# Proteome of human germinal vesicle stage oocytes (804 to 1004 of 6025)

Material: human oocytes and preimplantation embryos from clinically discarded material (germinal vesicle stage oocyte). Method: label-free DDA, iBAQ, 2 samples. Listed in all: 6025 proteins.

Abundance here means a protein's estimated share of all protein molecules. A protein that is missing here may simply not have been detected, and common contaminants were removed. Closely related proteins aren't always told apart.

| rank | gene name | name | abundance (ppm) |
| --- | --- | --- | --- |
| 804 | RPL28 | Large ribosomal subunit protein eL28 | 89 |
| 805 | DDAH1 | N(G),N(G)-dimethylarginine dimethylaminohydrolase 1 | 89 |
| 806 | CPT2 | Carnitine O-palmitoyltransferase 2, mitochondrial | 89 |
| 807 | MT-CO2 | Cytochrome c oxidase subunit 2 | 89 |
| 808 | TOP1MT | DNA topoisomerase I, mitochondrial | 88 |
| 809 | TBCC | Tubulin-specific chaperone C | 88 |
| 810 | TSNAX | Translin-associated protein X | 88 |
| 811 | CISD2 | CDGSH iron-sulfur domain-containing protein 2 | 87 |
| 812 | DDB1 | DNA damage-binding protein 1 | 87 |
| 813 | RPL27 | Large ribosomal subunit protein eL27 | 87 |
| 814 | ATL3 | Atlastin-3 | 87 |
| 815 | TTC9C | Tetratricopeptide repeat protein 9C | 87 |
| 816 | LNPK | Endoplasmic reticulum junction formation protein lunapark | 86 |
| 817 | FLNA | Filamin-A | 86 |
| 818 | PSMB7 | Proteasome subunit beta type-7 | 85 |
| 819 | DLGAP5 | Disks large-associated protein 5 | 85 |
| 820 | DNAJC19 | Mitochondrial import inner membrane translocase subunit TIM14 | 85 |
| 821 | HADHA | Trifunctional enzyme subunit alpha, mitochondrial | 85 |
| 822 | PSMD3 | 26S proteasome non-ATPase regulatory subunit 3 | 84 |
| 823 | NDUFAB1 | Acyl carrier protein, mitochondrial | 84 |
| 824 | PRKAR2A | cAMP-dependent protein kinase type II-alpha regulatory subunit | 84 |
| 825 | USO1 | General vesicular transport factor p115 | 84 |
| 826 | MTHFD1 | C-1-tetrahydrofolate synthase, cytoplasmic | 84 |
| 827 | CHMP4B | Charged multivesicular body protein 4b | 84 |
| 828 | DYNC1LI1 | Cytoplasmic dynein 1 light intermediate chain 1 | 84 |
| 829 | TMED10 | Transmembrane emp24 domain-containing protein 10 | 83 |
| 830 | ATP5ME | ATP synthase F(0) complex subunit e, mitochondrial | 83 |
| 831 | GET3 | ATPase GET3 | 83 |
| 832 | ERCC6L2 | DNA excision repair protein ERCC-6-like 2 | 83 |
| 833 | CAD | Multifunctional protein CAD | 83 |
| 834 | BRAF | Serine/threonine-protein kinase B-raf | 83 |
| 835 | RAB22A | Ras-related protein Rab-22A | 83 |
| 836 | PPP5C | Serine/threonine-protein phosphatase 5 | 83 |
| 837 | RPL10A | Large ribosomal subunit protein uL1 | 82 |
| 838 | GARS1 | Glycine--tRNA ligase | 82 |
| 839 | RABGAP1L | Rab GTPase-activating protein 1-like | 82 |
| 840 | ACTR1B | Beta-centractin | 82 |
| 841 | CUL1 | Cullin-1 | 81 |
| 842 | ATG3 | Ubiquitin-like-conjugating enzyme ATG3 | 81 |
| 843 | HNRNPA3 | Heterogeneous nuclear ribonucleoprotein A3 | 81 |
| 844 | DPYSL4 | Dihydropyrimidinase-related protein 4 | 81 |
| 845 | EIF4ENIF1 | Eukaryotic translation initiation factor 4E transporter | 81 |
| 846 | EXOC3L4 | Exocyst complex component 3-like protein 4 | 81 |
| 847 | LSM14A | Protein LSM14 homolog A | 81 |
| 848 | MAPK1 | Mitogen-activated protein kinase 1 | 80 |
| 849 | SCRN2 | Secernin-2 | 80 |
| 850 | MVK | Mevalonate kinase | 78 |
| 851 | CHORDC1 | Cysteine and histidine-rich domain-containing protein 1 | 78 |
| 852 | IPO5 | Importin-5 | 78 |
| 853 | IGLL5/IGLJ1/IGLC3/… | Immunoglobulin lambda-like polypeptide 5 | 78 |
| 854 | ETF1 | Eukaryotic peptide chain release factor subunit 1 | 78 |
| 855 | APPL1 | DCC-interacting protein 13-alpha | 78 |
| 856 | LAMTOR3 | Ragulator complex protein LAMTOR3 | 77 |
| 857 | RAB4A | Ras-related protein Rab-4A | 77 |
| 858 | RPS23 | Small ribosomal subunit protein uS12 | 77 |
| 859 | RPL23 | Large ribosomal subunit protein uL14 | 77 |
| 860 | AP2B1 | AP-2 complex subunit beta | 77 |
| 861 | EDF1 | Endothelial differentiation-related factor 1 | 77 |
| 862 | PDLIM2 | PDZ and LIM domain protein 2 | 77 |
| 863 | ZNF840P | Zinc finger protein 840 | 77 |
| 864 | PPP1R11 | E3 ubiquitin-protein ligase PPP1R11 | 77 |
| 865 | NUDCD2 | NudC domain-containing protein 2 | 77 |
| 866 | POLR2H | DNA-directed RNA polymerases I, II, and III subunit RPABC3 | 76 |
| 867 | COPS3 | COP9 signalosome complex subunit 3 | 76 |
| 868 | MTR | Methionine synthase | 76 |
| 869 | COPE | Coatomer subunit epsilon | 76 |
| 870 | ANXA11 | Annexin A11 | 76 |
| 871 | SEPHS2 | Selenide, water dikinase 2 | 76 |
| 872 | SLC35A4 | SLC35A4 upstream open reading frame protein | 75 |
| 873 | PSMA2 | Proteasome subunit alpha type-2 | 75 |
| 874 | GRIPAP1 | GRIP1-associated protein 1 | 75 |
| 875 | RAB1B | Ras-related protein Rab-1B | 74 |
| 876 | RBMS1 | RNA-binding motif, single-stranded-interacting protein 1 | 74 |
| 877 | TMEM97 | Sigma intracellular receptor 2 | 74 |
| 878 | PFDN2 | Prefoldin subunit 2 | 74 |
| 879 | PLAA | Phospholipase A-2-activating protein | 74 |
| 880 | TBCA | Tubulin-specific chaperone A | 74 |
| 881 | PPP2CA | Serine/threonine-protein phosphatase 2A catalytic subunit alpha isoform | 74 |
| 882 | ATP6V1E1 | V-type proton ATPase subunit E 1 | 74 |
| 883 | FMC1 | Protein FMC1 homolog | 73 |
| 884 | PARVB | Beta-parvin | 73 |
| 885 | TARS1 | Threonine--tRNA ligase 1, cytoplasmic | 73 |
| 886 | RPL26 | Large ribosomal subunit protein uL24 | 73 |
| 887 | RPS27/RPS27L | Small ribosomal subunit protein eS27 | 73 |
| 888 | SETD3 | Actin-histidine N-methyltransferase | 73 |
| 889 | PSMD14 | 26S proteasome non-ATPase regulatory subunit 14 | 73 |
| 890 | PRKAR1A | cAMP-dependent protein kinase type I-alpha regulatory subunit | 73 |
| 891 | ACADS | Short-chain specific acyl-CoA dehydrogenase, mitochondrial | 73 |
| 892 | ATP6V0D1 | V-type proton ATPase subunit d 1 | 73 |
| 893 | NLRP14 | NACHT, LRR and PYD domains-containing protein 14 | 72 |
| 894 | PSMB4 | Proteasome subunit beta type-4 | 72 |
| 895 | RBBP4 | Histone-binding protein RBBP4 | 72 |
| 896 | CUL5 | Cullin-5 | 72 |
| 897 | HADHB | Trifunctional enzyme subunit beta, mitochondrial | 72 |
| 898 | ACP1 | Low molecular weight phosphotyrosine protein phosphatase | 72 |
| 899 | PPAT | Amidophosphoribosyltransferase | 72 |
| 900 | GCAT | 2-amino-3-ketobutyrate coenzyme A ligase, mitochondrial | 71 |
| 901 | PPIF | Peptidyl-prolyl cis-trans isomerase F, mitochondrial | 71 |
| 902 | NDUFA4 | Cytochrome c oxidase subunit NDUFA4 | 71 |
| 903 | SLIRP | SRA stem-loop-interacting RNA-binding protein, mitochondrial | 71 |
| 904 | FRAS1 | Extracellular matrix organizing protein FRAS1 | 71 |
| 905 | SNX4 | Sorting nexin-4 | 71 |
| 906 | ARL1 | ADP-ribosylation factor-like protein 1 | 71 |
| 907 | PRXL2A | Peroxiredoxin-like 2A | 71 |
| 908 | DCTPP1 | dCTP pyrophosphatase 1 | 71 |
| 909 | GNPTG | N-acetylglucosamine-1-phosphotransferase subunit gamma | 71 |
| 910 | SRI | Sorcin | 71 |
| 911 | MLYCD | Malonyl-CoA decarboxylase, mitochondrial | 71 |
| 912 | CRIP2 | Cysteine-rich protein 2 | 71 |
| 913 | GBE1 | 1,4-alpha-glucan-branching enzyme | 70 |
| 914 | ACO1 | Cytoplasmic aconitate hydratase | 70 |
| 915 | PSMD4 | 26S proteasome non-ATPase regulatory subunit 4 | 70 |
| 916 | MAP4 | Microtubule-associated protein 4 | 70 |
| 917 | HINT2 | Adenosine 5'-monophosphoramidase HINT2 | 70 |
| 918 | RPL35A | Large ribosomal subunit protein eL33 | 70 |
| 919 | LZIC | Protein LZIC | 70 |
| 920 | TRIM28 | Transcription intermediary factor 1-beta | 70 |
| 921 | MLEC | Malectin | 70 |
| 922 | EML4 | Echinoderm microtubule-associated protein-like 4 | 70 |
| 923 | PFKFB2 | 6-phosphofructo-2-kinase/fructose-2,6-bisphosphatase 2 | 70 |
| 924 | PGM1 | Phosphoglucomutase-1 | 69 |
| 925 | SRSF7 | Serine/arginine-rich splicing factor 7 | 69 |
| 926 | SYNCRIP | Heterogeneous nuclear ribonucleoprotein Q | 69 |
| 927 | PTPN1 | Tyrosine-protein phosphatase non-receptor type 1 | 69 |
| 928 | SRP14 | Signal recognition particle 14 kDa protein | 68 |
| 929 | ATP6V1D | V-type proton ATPase subunit D | 68 |
| 930 | FLNB | Filamin-B | 68 |
| 931 | SEC13 | Protein SEC13 homolog | 68 |
| 932 | FECH | Ferrochelatase, mitochondrial | 68 |
| 933 | BDH2 | Dehydrogenase/reductase SDR family member 6 | 68 |
| 934 | MAP2K2 | Dual specificity mitogen-activated protein kinase kinase 2 | 68 |
| 935 | OSBP | Oxysterol-binding protein 1 | 68 |
| 936 | IVD | Isovaleryl-CoA dehydrogenase, mitochondrial | 67 |
| 937 | HNRNPA2B1 | Heterogeneous nuclear ribonucleoproteins A2/B1 | 67 |
| 938 | MEA1 | Male-enhanced antigen 1 | 67 |
| 939 | COPG1 | Coatomer subunit gamma-1 | 67 |
| 940 | FTH1 | Ferritin heavy chain | 66 |
| 941 | SLC25A13 | Electrogenic aspartate/glutamate antiporter SLC25A13, mitochondrial | 66 |
| 942 | CHP1 | Calcineurin B homologous protein 1 | 66 |
| 943 | PTMA | Prothymosin alpha | 66 |
| 944 | TNFAIP8 | Tumor necrosis factor alpha-induced protein 8 | 66 |
| 945 | AP1M1 | AP-1 complex subunit mu-1 | 66 |
| 946 | GCHFR | GTP cyclohydrolase 1 feedback regulatory protein | 65 |
| 947 | AP1G1 | AP-1 complex subunit gamma-1 | 65 |
| 948 | WFS1 | Wolframin | 65 |
| 949 | CDK1 | Cyclin-dependent kinase 1 | 65 |
| 950 | MAN2C1 | Alpha-mannosidase 2C1 | 64 |
| 951 | HSP90AB4P | Putative heat shock protein HSP 90-beta 4 | 64 |
| 952 | RARS1 | Arginine--tRNA ligase, cytoplasmic | 64 |
| 953 | CHFR | E3 ubiquitin-protein ligase CHFR | 64 |
| 954 | PRPSAP1 | Phosphoribosyl pyrophosphate synthase-associated protein 1 | 64 |
| 955 | PRAF2 | PRA1 family protein 2 | 64 |
| 956 | C3orf33 | Protein C3orf33 | 64 |
| 957 | AMACR | Alpha-methylacyl-CoA racemase | 64 |
| 958 | RFC5 | Replication factor C subunit 5 | 63 |
| 959 | PAIP1 | Polyadenylate-binding protein-interacting protein 1 | 63 |
| 960 | VPS33A | Vacuolar protein sorting-associated protein 33A | 63 |
| 961 | SH3GLB1 | Endophilin-B1 | 63 |
| 962 | GTPBP10 | GTP-binding protein 10 | 63 |
| 963 | RPS21 | Small ribosomal subunit protein eS21 | 63 |
| 964 | LYRM4 | LYR motif-containing protein 4 | 63 |
| 965 | MMUT | Methylmalonyl-CoA mutase, mitochondrial | 63 |
| 966 | RPL36 | Large ribosomal subunit protein eL36 | 63 |
| 967 | EPHA1 | Ephrin type-A receptor 1 | 63 |
| 968 | MLXIPL | Carbohydrate-responsive element-binding protein | 63 |
| 969 | CUTA | Protein CutA | 63 |
| 970 | ACTR1A | Alpha-centractin | 63 |
| 971 | CAPN2 | Calpain-2 catalytic subunit | 63 |
| 972 | HSD17B12 | Very-long-chain 3-oxoacyl-CoA reductase | 62 |
| 973 | HNRNPU | Heterogeneous nuclear ribonucleoprotein U | 62 |
| 974 | FBXO22 | F-box only protein 22 | 62 |
| 975 | DHRS11 | Dehydrogenase/reductase SDR family member 11 | 62 |
| 976 | ALDH1B1 | Aldehyde dehydrogenase X, mitochondrial | 62 |
| 977 | DNAJC11 | DnaJ homolog subfamily C member 11 | 61 |
| 978 | MFF | Mitochondrial fission factor | 61 |
| 979 | DERL1 | Derlin-1 | 61 |
| 980 | ABHD14B | Putative protein-lysine deacylase ABHD14B | 61 |
| 981 | DTL | Denticleless protein homolog | 61 |
| 982 | CDC27 | Cell division cycle protein 27 homolog | 61 |
| 983 | ARPC5 | Actin-related protein 2/3 complex subunit 5 | 61 |
| 984 | IPO7 | Importin-7 | 61 |
| 985 | CDV3 | Protein CDV3 homolog | 60 |
| 986 | STX6 | Syntaxin-6 | 60 |
| 987 | STX1B | Syntaxin-1B | 60 |
| 988 | PGLS | 6-phosphogluconolactonase | 60 |
| 989 | TSG101 | Tumor susceptibility gene 101 protein | 60 |
| 990 | DHCR24 | Delta(24)-sterol reductase | 60 |
| 991 | POLDIP3 | Polymerase delta-interacting protein 3 | 60 |
| 992 | JPT1 | Jupiter microtubule associated homolog 1 | 60 |
| 993 | CDS2 | Phosphatidate cytidylyltransferase 2 | 60 |
| 994 | CYRIB | CYFIP-related Rac1 interactor B | 60 |
| 995 | NUP62 | Nuclear pore glycoprotein p62 | 60 |
| 996 | RRAGC | Ras-related GTP-binding protein C | 60 |
| 997 | MOB2 | MOB kinase activator 2 | 60 |
| 998 | ARF6 | ADP-ribosylation factor 6 | 59 |
| 999 | AIP | AH receptor-interacting protein | 59 |
| 1000 | SEPTIN9 | Septin-9 | 59 |
| 1001 | MYO6 | Unconventional myosin-VI | 59 |
| 1002 | DAD1 | Dolichyl-diphosphooligosaccharide--protein glycosyltransferase subunit DAD1 | 59 |
| 1003 | TBCE | Tubulin-specific chaperone E | 59 |
| 1004 | PFDN5 | Prefoldin subunit 5 | 59 |